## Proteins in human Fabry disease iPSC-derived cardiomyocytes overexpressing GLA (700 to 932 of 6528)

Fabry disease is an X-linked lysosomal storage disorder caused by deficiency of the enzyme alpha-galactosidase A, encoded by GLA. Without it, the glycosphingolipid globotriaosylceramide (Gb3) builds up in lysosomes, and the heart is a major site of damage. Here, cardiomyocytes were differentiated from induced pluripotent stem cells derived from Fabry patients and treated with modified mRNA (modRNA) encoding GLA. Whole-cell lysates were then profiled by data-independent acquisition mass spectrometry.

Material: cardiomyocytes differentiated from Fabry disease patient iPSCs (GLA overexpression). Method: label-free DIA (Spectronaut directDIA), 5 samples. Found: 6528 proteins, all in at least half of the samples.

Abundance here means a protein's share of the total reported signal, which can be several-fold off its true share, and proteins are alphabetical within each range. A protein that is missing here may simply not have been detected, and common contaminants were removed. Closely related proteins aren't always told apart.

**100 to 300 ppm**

| gene | name |
| --- | --- |
| AAK1 | Isoform of Q2M2I8, AP2-associated protein kinase 1 |
| AARS1 | Alanine--tRNA ligase, cytoplasmic |
| ABCE1 | ATP-binding cassette sub-family E member 1 |
| ACAT1 | Acetyl-CoA acetyltransferase, mitochondrial |
| ACO1 | Cytoplasmic aconitate hydratase |
| ACTR2 | Actin-related protein 2 |
| ADD1 | Alpha-adducin |
| ADH5 | Alcohol dehydrogenase class-3 |
| AKAP12 | A-kinase anchor protein 12 |
| ALDH18A1 | Delta-1-pyrroline-5-carboxylate synthase |
| ALDH1B1 | Aldehyde dehydrogenase X, mitochondrial |
| ALG11 | GDP-Man:Man(3)GlcNAc(2)-PP-Dol alpha-1,2-mannosyltransferase |
| ANXA7 | Annexin A7 |
| AP1M1 | AP-1 complex subunit mu-1 |
| AP2A2 | AP-2 complex subunit alpha-2 |
| AP2M1 | AP-2 complex subunit mu |
| API5 | Apoptosis inhibitor 5 |
| APMAP | Adipocyte plasma membrane-associated protein |
| APOBEC2 | C->U-editing enzyme APOBEC-2 |
| ARHGDIA | Rho GDP-dissociation inhibitor 1 |
| ARPC3 | Actin-related protein 2/3 complex subunit 3 |
| ARRB1 | Beta-arrestin-1 |
| ASPH | Aspartyl/asparaginyl beta-hydroxylase |
| ATP2B1 | Plasma membrane calcium-transporting ATPase 1 |
| ATP5PF | ATP synthase peripheral stalk subunit F6, mitochondrial |
| BLVRA | Biliverdin reductase A |
| BTF3L4 | Transcription factor BTF3 homolog 4 |
| CAMK2D | Calcium/calmodulin-dependent protein kinase type II subunit delta |
| CAP2 | Adenylyl cyclase-associated protein 2 |
| CAPN1 | Calpain-1 catalytic subunit |
| CARS1 | Cysteine--tRNA ligase, cytoplasmic |
| CNN3 | Calponin-3 |
| COL2A1 | Collagen alpha-1(II) chain |
| COL4A3 | Collagen alpha-3(IV) chain |
| COL6A1 | Collagen alpha-1(VI) chain |
| COMMD1 | COMM domain-containing protein 1 |
| COPS2 | COP9 signalosome complex subunit 2 |
| COPS8 | COP9 signalosome complex subunit 8 |
| COX6A1 | Cytochrome c oxidase subunit 6A1, mitochondrial |
| CPNE1 | Copine-1 |
| CPNE3 | Copine-3 |
| CPVL | Probable serine carboxypeptidase CPVL |
| CSRP2 | Cysteine and glycine-rich protein 2 |
| CSTB | Cystatin-B |
| CTNND1 | Catenin delta-1 |
| CTSC | Dipeptidyl peptidase 1 |
| CTSZ | Cathepsin Z |
| CUL4A | Cullin-4A |
| CYB5R1 | NADH-cytochrome b5 reductase 1 |
| DAD1 | Dolichyl-diphosphooligosaccharide--protein glycosyltransferase subunit DAD1 |
| DAZAP1 | DAZ-associated protein 1 |
| DDX6 | Probable ATP-dependent RNA helicase DDX6 |
| DES | Desmin |
| ECH1 | Delta(3,5)-Delta(2,4)-dienoyl-CoA isomerase, mitochondrial |
| EIF2S2 | Eukaryotic translation initiation factor 2 subunit 2 |
| EIF3E | Eukaryotic translation initiation factor 3 subunit E |
| EIF4G1 | Eukaryotic translation initiation factor 4 gamma 1 |
| EIF4G2 | Eukaryotic translation initiation factor 4 gamma 2 |
| EIF5 | Eukaryotic translation initiation factor 5 |
| ELOC | Elongin-C |
| EMILIN1 | EMILIN-1 |
| EMILIN2 | EMILIN-2 |
| EPHX1 | Epoxide hydrolase 1 |
| EPRS1 | Bifunctional glutamate/proline--tRNA ligase |
| ESD | S-formylglutathione hydrolase |
| FAHD1 | Oxaloacetate tautomerase FAHD1, mitochondrial |
| FAM107B | Protein FAM107B |
| FHL1 | Four and a half LIM domains protein 1 |
| FIS1 | Mitochondrial fission 1 protein |
| FKBP3 | Peptidyl-prolyl cis-trans isomerase FKBP3 |
| FTL | Ferritin light chain |
| FUBP3 | Far upstream element-binding protein 3 |
| FXR1 | RNA-binding protein FXR1 |
| GET3 | ATPase GET3 |
| GLA | Alpha-galactosidase A |
| GLRX3 | Glutaredoxin-3 |
| GNAI2 | Guanine nucleotide-binding protein G(i) subunit alpha-2 |
| GNG12 | Guanine nucleotide-binding protein G(I)/G(S)/G(O) subunit gamma-12 |
| GNS | N-acetylglucosamine-6-sulfatase |
| GPX8 | Probable glutathione peroxidase 8 |
| GSR | Glutathione reductase, mitochondrial |
| GSTM3 | Glutathione S-transferase Mu 3 |
| H2BC12/H2BC12L/H2BC5/… | Histone H2B type 1-K |
| H7C2Y5 | readthrough, DnaJ_C domain-containing protein |
| HADH | Hydroxyacyl-coenzyme A dehydrogenase, mitochondrial |
| HARS2 | Histidine--tRNA ligase, mitochondrial |
| HDGFL2 | Hepatoma-derived growth factor-related protein 2 |
| HEXA | Beta-hexosaminidase subunit alpha |
| HINT1 | Adenosine 5'-monophosphoramidase HINT1 |
| HM13 | Signal peptide peptidase |
| HMGB2 | High mobility group protein B2 |
| HNRNPF | Heterogeneous nuclear ribonucleoprotein F |
| HNRNPH2 | Heterogeneous nuclear ribonucleoprotein H2 |
| HSD17B10 | 3-hydroxyacyl-CoA dehydrogenase type-2 |
| HSPB2 | Heat shock protein beta-2 |
| HSPB6 | Heat shock protein beta-6 |
| IGF2BP3 | Insulin-like growth factor 2 mRNA-binding protein 3 |
| IMMT | Isoform of Q16891, MICOS complex subunit MIC60 |
| ITGA1 | Integrin alpha-1 |
| JPT1 | Jupiter microtubule associated homolog 1 |
| JUP | Junction plakoglobin |
| KLC1 | Kinesin light chain 1 |
| LANCL1 | Glutathione S-transferase LANCL1 |
| LCP1 | Plastin-2 |
| LMCD1 | LIM and cysteine-rich domains protein 1 |
| LRRC47 | Leucine-rich repeat-containing protein 47 |
| LTA4H | Leukotriene A-4 hydrolase |
| MAP1LC3B2/MAP1LC3B | Microtubule-associated protein 1 light chain 3 beta 2 |
| MAPK1 | Mitogen-activated protein kinase 1 |
| MAPRE1 | Microtubule-associated protein RP/EB family member 1 |
| MAT2A | S-adenosylmethionine synthase isoform type-2 |
| MEST | Mesoderm-specific transcript homolog protein |
| MRPS25 | Small ribosomal subunit protein mS25 |
| MRPS34 | Small ribosomal subunit protein mS34 |
| MTHFD2 | Bifunctional methylenetetrahydrofolate dehydrogenase/cyclohydrolase, mitochondrial |
| MTPN | Myotrophin |
| MXRA7 | Matrix-remodeling-associated protein 7 |
| MYH14 | Myosin-14 |
| MYOF | Myoferlin |
| MYOM1 | Myomesin-1 |
| NANS | N-acetylneuraminate-9-phosphate synthase |
| NAPA | Alpha-soluble NSF attachment protein |
| NDUFA10 | NADH dehydrogenase [ubiquinone] 1 alpha subcomplex subunit 10, mitochondrial |
| NDUFA5 | NADH dehydrogenase [ubiquinone] 1 alpha subcomplex subunit 5 |
| NDUFA9 | NADH dehydrogenase [ubiquinone] 1 alpha subcomplex subunit 9, mitochondrial |
| NDUFB11 | NADH dehydrogenase [ubiquinone] 1 beta subcomplex subunit 11, mitochondrial |
| NDUFB4 | NADH dehydrogenase [ubiquinone] 1 beta subcomplex subunit 4 |
| NDUFB8 | NADH dehydrogenase [ubiquinone] 1 beta subcomplex subunit 8, mitochondrial |
| NDUFS8 | NADH dehydrogenase [ubiquinone] iron-sulfur protein 8, mitochondrial |
| NDUFV2 | NADH dehydrogenase [ubiquinone] flavoprotein 2, mitochondrial |
| NEXN | Nexilin |
| NID1 | Nidogen-1 |
| NNT | NAD(P) transhydrogenase, mitochondrial |
| NSF | Vesicle-fusing ATPase |
| NUDT4 | Diphosphoinositol polyphosphate phosphohydrolase 2 |
| NXN | Nucleoredoxin |
| OGDH | Isoform of Q02218, 2-oxoglutarate dehydrogenase, mitochondrial |
| PA2G4 | Proliferation-associated protein 2G4 |
| PABPC4 | Polyadenylate-binding protein 4 |
| PABPN1/BCL2L2 | Polyadenylate-binding protein 2 |
| PALM2AKAP2 | PALM2-AKAP2 fusion protein |
| PCBD1 | Pterin-4-alpha-carbinolamine dehydratase |
| PCK2 | Phosphoenolpyruvate carboxykinase [GTP], mitochondrial |
| PDAP1 | 28 kDa heat- and acid-stable phosphoprotein |
| PDCD6 | Programmed cell death protein 6 |
| PDLIM4 | PDZ and LIM domain protein 4 |
| PFN2 | Profilin-2 |
| PGLS | 6-phosphogluconolactonase |
| PGM1 | Phosphoglucomutase-1 |
| PGM3 | Phosphoacetylglucosamine mutase |
| PGM5 | Phosphoglucomutase-like protein 5 |
| PGRMC1 | Membrane-associated progesterone receptor component 1 |
| PLOD2 | Procollagen-lysine,2-oxoglutarate 5-dioxygenase 2 |
| PLOD3 | Multifunctional procollagen lysine hydroxylase and glycosyltransferase LH3 |
| PNP | Purine nucleoside phosphorylase |
| POLR3D | DNA-directed RNA polymerase III subunit RPC4 |
| POPDC1 | Popeye domain-containing protein 1 |
| PPA1 | Inorganic pyrophosphatase |
| PPM1A | Protein phosphatase 1A |
| PPP1CB | Serine/threonine-protein phosphatase PP1-beta catalytic subunit |
| PPP3CA | Protein phosphatase 3 catalytic subunit alpha |
| PPP4C | Serine/threonine-protein phosphatase 4 catalytic subunit |
| PREP | Prolyl endopeptidase |
| PRKAR2A | cAMP-dependent protein kinase type II-alpha regulatory subunit |
| PRPF8 | Pre-mRNA-processing-splicing factor 8 |
| PRRC1 | Protein PRRC1 |
| PSAT1 | Phosphoserine aminotransferase |
| PSMA3 | Proteasome subunit alpha type-3 |
| PSMC5 | 26S proteasome regulatory subunit 8 |
| PSMC6 | 26S proteasome regulatory subunit 10B |
| PSMD1 | 26S proteasome non-ATPase regulatory subunit 1 |
| PSMD13 | 26S proteasome non-ATPase regulatory subunit 13 |
| PSMD2 | 26S proteasome non-ATPase regulatory subunit 2 |
| PSMD6 | 26S proteasome non-ATPase regulatory subunit 6 |
| PSMD8 | 26S proteasome non-ATPase regulatory subunit 8 |
| PTGES2 | Prostaglandin E synthase 2 |
| RAB18 | Ras-related protein Rab-18 |
| RAB6A | Ras-related protein Rab-6A |
| RAC3 | Ras-related C3 botulinum toxin substrate 3 |
| RPL13A | Large ribosomal subunit protein uL13 |
| RPL15 | Large ribosomal subunit protein eL15 |
| RPL23A | Large ribosomal subunit protein uL23 |
| RPL36 | Large ribosomal subunit protein eL36 |
| RPL8 | Large ribosomal subunit protein uL2 |
| RPS17 | Small ribosomal subunit protein eS17 |
| RSU1 | Ras suppressor protein 1 |
| RUVBL1 | RuvB-like 1 |
| SAMM50 | Sorting and assembly machinery component 50 homolog |
| SEC13 | Protein SEC13 homolog |
| SEC22B | Vesicle-trafficking protein SEC22b |
| SF3B3 | Splicing factor 3B subunit 3 |
| SLC16A1 | Monocarboxylate transporter 1 |
| SLC1A5 | Neutral amino acid transporter B(0) |
| SLC25A11 | Mitochondrial 2-oxoglutarate/malate carrier protein |
| SLIRP | SRA stem-loop-interacting RNA-binding protein, mitochondrial |
| SNRPA1 | U2 small nuclear ribonucleoprotein A' |
| SNRPE | Small nuclear ribonucleoprotein E |
| SNU13 | Isoform of P55769, Ribonucloprotein |
| SPECC1 | Cytospin-B |
| SRP14 | Signal recognition particle 14 kDa protein |
| SRSF2 | Serine/arginine-rich splicing factor 2 |
| SRSF6 | Serine/arginine-rich splicing factor 6 |
| STOML2 | Stomatin-like protein 2, mitochondrial |
| STRAP | Serine-threonine kinase receptor-associated protein |
| SVIL | Supervillin |
| TFG | Protein TFG |
| TGFB1I1 | Transforming growth factor beta-1-induced transcript 1 protein |
| TMED10 | Transmembrane emp24 domain-containing protein 10 |
| TMEM167A | Protein kish-A |
| TMSB4X | Thymosin beta-4 |
| TNPO1 | Transportin-1 |
| TOMM22 | Mitochondrial import receptor subunit TOM22 homolog |
| TRA2B | Transformer-2 protein homolog beta |
| TRIM55 | Tripartite motif-containing protein 55 |
| TRMT112 | Multifunctional methyltransferase subunit TRM112-like protein |
| TSN | Translin |
| TTN | Titin |
| TUBA1C | Tubulin alpha-1C chain |
| TXNDC12 | Thioredoxin domain-containing protein 12 |
| TXNL1 | Thioredoxin-like protein 1 |
| U2AF1 | Splicing factor U2AF 35 kDa subunit |
| UBE2D1/UBE2D4 | Ubiquitin-conjugating enzyme E2 D1 |
| UGGT1 | UDP-glucose:glycoprotein glucosyltransferase 1 |
| UQCRC1 | Cytochrome b-c1 complex subunit 1, mitochondrial |
| UQCRC2 | Cytochrome b-c1 complex subunit 2, mitochondrial |
| UQCRQ | Cytochrome b-c1 complex subunit 8 |
| USP25 | Ubiquitin carboxyl-terminal hydrolase 25 |
| UTP15 | U3 small nucleolar RNA-associated protein 15 homolog |
| VBP1 | Prefoldin subunit 3 |
| VIRMA | Protein virilizer homolog |
| VPS18 | Vacuolar protein sorting-associated protein 18 homolog |
| XPO1 | Exportin-1 |
| YWHAQ | 14-3-3 protein theta |